## Pgls 6-phosphogluconolactonase, Rattus norvegicus

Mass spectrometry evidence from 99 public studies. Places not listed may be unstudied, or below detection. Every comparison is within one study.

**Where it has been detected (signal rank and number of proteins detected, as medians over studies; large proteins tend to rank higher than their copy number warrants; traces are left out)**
- NR8383 macrophages	no. 100 of 1300 (1 study)
- NR8383 cells	no. 200 of 3700 (2 studies, 120 to 290)
- urine	no. 180 of 1900 (1 study)
- spleen	no. 220 of 2600 (1 study)
- thymus	no. 340 of 3800 (1 study)
- RCS cells	no. 330 of 3400 (1 study)
- cortical neurons	no. 360 of 3300 (2 studies, 170 to 550)
- cardiac fibroblasts	no. 340 of 2800 (1 study)
- ovary	no. 330 of 2400 (1 study)
- Sertoli cells	no. 490 of 4400 (1 study)
- cochlea	no. 350 of 2000 (1 study)
- heart ventricle	no. 360 of 2100 (1 study)
- oligodendrocyte precursor cells	no. 490 of 3400 (1 study)
- C6 cells	no. 280 of 1100 (2 studies, 260 to 300)
- lung	no. 630 of 5100 (3 studies, 500 to 750)
- PC12 cells	no. 530 of 3600 (3 studies, 230 to 560)
- cardiomyocytes	no. 550 of 3500 (4 studies, 360 to 1800)
- bone marrow mesenchymal stromal cells	no. 800 of 7300 (1 study)
- testis	no. 540 of 3000 (4 studies, 470 to 580)
- cerebellum molecular layer	no. 740 of 5100 (1 study)
- plantaris muscle	no. 370 of 1100 (1 study)
- right atrium	no. 850 of 5700 (1 study)
- heart	no. 730 of 4200 (9 studies, middle half 630 to 850)
- submandibular gland	no. 780 of 4700 (1 study)
- liver	no. 660 of 3300 (13 studies, middle half 590 to 700)
- left atrium	no. 880 of 5600 (1 study)
- heart left ventricle	no. 680 of 3300 (4 studies, 640 to 970)
- cerebellar white matter	no. 830 of 4900 (1 study)
- left ventricle	no. 880 of 5400 (1 study)
- prostate	no. 750 of 3900 (1 study)
- INS-1E cells	no. 970 of 6300 (2 studies, 840 to 1100)
- kidney	no. 790 of 4000 (6 studies, 650 to 980)
- right ventricle	no. 700 of 3200 (2 studies, 610 to 800)
- astrocytes	no. 590 of 2200 (2 studies, 250 to 940)
- cerebral cortex	no. 800 of 3900 (1 study)
- muscle	no. 500 of 1400 (1 study)
- skeletal muscle	no. 720 of 2600 (2 studies, 540 to 900)
- brain	no. 840 of 3100 (8 studies, middle half 760 to 1100)
- nucleus accumbens	no. 1200 of 5900 (2 studies, 970 to 1400)
- trigeminal ganglion	no. 1100 of 4800 (1 study)
- spermatocytes	no. 1000 of 4300 (1 study)
- hippocampus	no. 1000 of 4200 (10 studies, middle half 950 to 1700)
- INS-1 cells	no. 1100 of 5000 (1 study)
- INS-1 832/13 cells	no. 910 of 3200 (1 study)
- spinal cord	no. 1200 of 5500 (4 studies, 660 to 3200)
- primary hepatocytes	no. 770 of 2200 (1 study)
- bronchoalveolar lavage fluid	no. 550 of 1100 (1 study)
- colon	no. 740 of 1800 (1 study)
- neurointermediate lobe of pituitary	no. 1500 of 7400 (2 studies, 1300 to 1800)
- spermatids	no. 1200 of 4200 (1 study)
- visual cortex	no. 810 of 1900 (1 study)
- kidney tubules	no. 1500 of 5900 (1 study)
- liver microtissues	no. 590 of 880 (1 study)
- cerebrospinal fluid	no. 630 of 990 (1 study)
- glomerulus	no. 1600 of 6200 (1 study)
- medial prefrontal cortex	no. 1400 of 4500 (1 study)
- cultured neuronal cells	no. 1700 of 6300 (1 study)
- atrial cardiomyocytes	no. 1500 of 4400 (1 study)
- medial amygdala	no. 1500 of 4500 (1 study)
- frontal cortex	no. 1800 of 5800 (2 studies, 1400 to 2100)
- neocortex	no. 1300 of 3300 (1 study)
- cardiomyocyte-neuron co-culture	no. 1200 of 2500 (1 study)
- spinal dorsal horn	no. 1000 of 1700 (1 study)
- lateral septum	no. 1600 of 3800 (1 study)
- primitive heart tube	no. 3800 of 7100 (1 study)

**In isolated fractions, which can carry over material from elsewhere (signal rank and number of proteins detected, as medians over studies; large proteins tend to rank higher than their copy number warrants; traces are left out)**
- NR8383 cells, culture medium	no. 140 of 780 (1 study)
- NR8383 macrophages, culture medium	no. 120 of 540 (1 study)
- INS-1E cells, cytoplasm	no. 520 of 6800 (1 study)
- prefrontal cortex, cytosol	no. 290 of 1200 (2 studies)

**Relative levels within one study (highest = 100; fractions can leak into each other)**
- spleen 100, liver 64, testis 49, heart 49, down to brain 34
- fractions of INS-1E cells: cytoplasm 100, whole 31, membranes 1, nucleus 1

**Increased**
- membrane-enriched fraction of rat L6 myoblast cell line differentiated into myotubes | 3 days of differentiation vs undifferentiated myoblasts | 1.5-fold (n=3)
- membrane-enriched fraction of rat L6 myoblast cell line differentiated into myotubes | 7-day myotubes vs undifferentiated myoblasts | 1.7-fold (n=3)

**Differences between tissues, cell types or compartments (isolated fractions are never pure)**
- Rattus norvegicus | cardiac fibroblasts vs cardiomyocytes | 1.7-fold higher (n=3)
- Rattus norvegicus INS-1E cells | cytoplasm vs total lysate | 2.4-fold higher (n=3)
- Rattus norvegicus INS-1E cells | membrane fraction vs total lysate | 33-fold lower (n=3)
- Rattus norvegicus INS-1E cells | nucleus vs total lysate | 36-fold lower (n=3)